== BOK (Bcl-2-related ovarian killer protein) in Homo sapiens ==

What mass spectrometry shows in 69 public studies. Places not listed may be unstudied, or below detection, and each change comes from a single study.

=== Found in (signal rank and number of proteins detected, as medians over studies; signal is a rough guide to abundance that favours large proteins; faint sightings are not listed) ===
hepatocytes | #1800 of 4500 (5 studies, 1500 to 2100)
small airway | #1700 of 2600 (1 study)
articular chondrocytes | #2900 of 7200 (1 study)
germinal vesicle oocytes | #2700 of 6000 (1 study)
liver | #2600 of 5200 (10 studies, middle half 2600 to 2900)
endothelial colony forming cells | #3400 of 8300 (1 study)
honeycomb cyst airway | #2300 of 3500 (1 study)
hepatocyte spheroids | #2200 of 3200 (1 study)
liver spheroids | #3100 of 5900 (1 study)
blood outgrowth endothelial cells | #3800 of 8300 (1 study)
granulosa cells | #3300 of 5700 (1 study)
pancreatic tumor | #4100 of 8200 (2 studies, 3900 to 4300)
2-cell embryo | #3600 of 6100 (1 study)
thoracic aorta | #3800 of 6800 (1 study)
hepatic stellate cells | #3700 of 6400 (1 study)
astrocytes | #3500 of 5600 (1 study)
proximal tubular epithelial cells | #3800 of 6400 (1 study)
cultured adipocytes | #3700 of 6000 (1 study)
patient-derived tumoroids | #4000 of 6600 (1 study)
liver endothelial cells | #4500 of 8400 (1 study)
astrocytes (Homo sapiens with Severe acute respiratory syndrome coronavirus 2) | #3600 of 5600 (1 study)
cardiac endothelial cells | #4500 of 8400 (1 study)
astrocytes (Homo sapiens with Human immunodeficiency virus 1 with Severe acute respiratory syndrome coronavirus 2) | #3800 of 5600 (1 study)
HepG2 cells | #4600 of 7900 (8 studies, middle half 4300 to 4800)
lung endothelial cells | #4800 of 8500 (1 study)
kidney endothelial cells | #4900 of 8500 (1 study)
valve interstitial cells | #4700 of 7600 (1 study)
brain endothelial cells | #5100 of 8500 (1 study)
skin organoid epidermis | #4600 of 7100 (1 study)
HUVEC | #5100 of 8500 (3 studies, 4500 to 6100)
LS180 cells | #6000 of 11000 (1 study)
prostate cancer organoids | #4800 of 7100 (1 study)
aortic endothelial cells | #5400 of 8600 (1 study)
PC-3 cells | #5600 of 9000 (1 study)
lentoid bodies | #5900 of 8700 (1 study)
MDA-MB-231 cells | #6400 of 9400 (1 study)
iPSC-derived cardiomyocytes | #7200 of 11000 (1 study)
colorectal tumor | #6900 of 10000 (1 study)
MDA-MB-468 cells | #7300 of 11000 (1 study)
SK-MEL-28 cells | #7600 of 11000 (1 study)

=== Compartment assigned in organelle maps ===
endoplasmic reticulum | liver, SGBS adipocytes

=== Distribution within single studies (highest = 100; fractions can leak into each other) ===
pleura cancer cell lines 100, upper aerodigestive tract cancer cell lines 42, liver cancer cell lines 37, lung cancer cell lines 35, down to large intestine cancer cell lines 21
hepatocytes 100, hepatic stellate cells 15, Kupffer cells 3, liver sinusoidal endothelial cells 2
adipocytes 100, white adipose tissue 42, stromal vascular fraction 31

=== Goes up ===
migrasomes purified from human 786-O renal carcinoma cells | ITM2B knockdown vs control | 1.5x (n=3)
human ASC/TERT1 adipose-derived mesenchymal stem cells carrying an empty vector | osteogenic induction for 14 days vs growth medium (day 0), mock control cells | quantified only in mock day 14 (n=3)
human ASC/TERT1 adipose-derived mesenchymal stem cells carrying a control shRNA vector | osteogenic induction for 14 days vs growth medium (day 0), control shRNA cells | quantified only in shCtrl day 14 (n=3)
adipocytes differentiated in culture from stromal vascular fraction cells of human subcutaneous adipose tissue | rosiglitazone vs solvent control | 2.4x (n=7)
human iPSC-derived cardiomyocytes | day 60 vs day 5 of maturation, wild type | quantified only in WT day 60 flat (n=3)
human induced pluripotent stem cells differentiated into keratinocytes in culture | day 17 of differentiation vs day 0 | 3.5x (n=5)
fresh-frozen tumour tissue from patients with liver or bile duct cancers | hepatocellular carcinoma vs intrahepatic cholangiocarcinoma on normal liver | 4.2x (n=6)
human LNCaP prostate cancer cells vs human RWPE-1 benign prostate epithelial cells | LNCaP prostate cancer cells vs benign RWPE-1 cells, both in MEM | 1.7x (n=3)
human MCF7 breast cancer cells | long-term estrogen-deprived (LTED) vs parental, both serum-starved and unstimulated | 2.9x (n=3)
human MCF7 breast cancer cells | long-term estrogen-deprived (LTED) cells in their own estrogen-free medium vs parental cells in normal medium | 3.8x (n=3)
human MCF7 breast cancer cells | long-term estrogen deprivation vs parental regular medium | 9.3x (n=3)
human MDA-MB-231 breast cancer cells | palbociclib (7 days) vs DMSO, in serum-containing medium | 1.5x (n=2)
human MDA-MB-231 breast cancer cells | palbociclib (7 days) vs DMSO, serum-free medium for the last 24 h | 1.3x (n=3)
human PANC-1 pancreatic cancer cells | RMC-7977 (168 h) vs DMSO | 2.3x (n=3)
human PC3 prostate cancer cells vs human RWPE-1 benign prostate epithelial cells | PC3 prostate cancer cells vs benign RWPE-1 cells, both in MEM | 2.1x (n=3)
human SH-SY5Y neuroblastoma cells | differentiation for 10 days vs undifferentiated, wild type | 1.6x (n=3)

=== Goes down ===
H9 human embryonic stem cells differentiating into induced neurons by NGN2 induction | day 1 vs day 0 of neuronal differentiation | 1.4x (n=2)
H9 human embryonic stem cells differentiating into induced neurons by NGN2 induction | day 2 vs day 0 of neuronal differentiation | 1.8x (n=2)
H9 human embryonic stem cells differentiating into induced neurons by NGN2 induction | day 4 vs day 0 of neuronal differentiation | 2.6x (n=2)
H9 human embryonic stem cells differentiating into induced neurons by NGN2 induction | day 6 vs day 0 of neuronal differentiation | 2.8x (n=2); this study has 3 more such comparisons
human induced pluripotent stem cells differentiated into keratinocytes in culture | passage 0 vs day 17 of differentiation | 1.9x (n=5)
formalin-fixed paraffin-embedded liver tissue from patients with hepatocellular carcinoma | lymphocyte-rich hepatocellular carcinoma vs adjacent normal tissue | 1.7x (n=13)
early-stage non-small cell lung cancer tumours | squamous cell carcinoma vs adenocarcinoma | 1.3x (n=32)
early-stage non-small cell lung cancer tumours | large cell neuroendocrine carcinoma vs adenocarcinoma | 1.4x (n=10)
human induced pluripotent stem cell-derived retinal pigment epithelium monolayers | 48 h after enzymatic dissociation vs undissociated monolayer | 1.3x (n=3)
in vitro differentiated human SGBS adipocytes | 10 µM TBBPA vs DMSO (8 days) | 1.7x (n=4)

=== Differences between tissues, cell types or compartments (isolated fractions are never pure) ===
Homo sapiens | primary adipocytes vs stromal vascular fraction | 3.3x higher (n=7)
Homo sapiens | hepatic stellate cells vs hepatocytes | 6x lower (n=3)
Homo sapiens | HepG2 cells vs PH5CH hepatocytes | 12x higher (n=3)
Homo sapiens | liver sinusoidal endothelial cells vs hepatocytes | 33x lower (n=3)

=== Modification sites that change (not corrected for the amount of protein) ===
S8 phosphorylation (Q9UMX3): human cardiac myocytes (HCM) in culture | 10% serum (10 min) vs untreated | 1.6x lower (n=4)
S8 phosphorylation (Q9UMX3): human HepG2 cells | 10% serum (10 min) vs untreated | 1.5x lower (n=4)
S8 phosphorylation (Q9UMX3): human PANC-1 pancreatic carcinoma cells | vvDD-IL2 vaccinia virus infection vs mock | 1.8x lower (n=4)
S8 phosphorylation (Q9UMX3): human pancreatic ductal adenocarcinoma cells | copanlisib plus subasumstat (24 h) vs vehicle control (24 h) | 1.6x higher (n=3)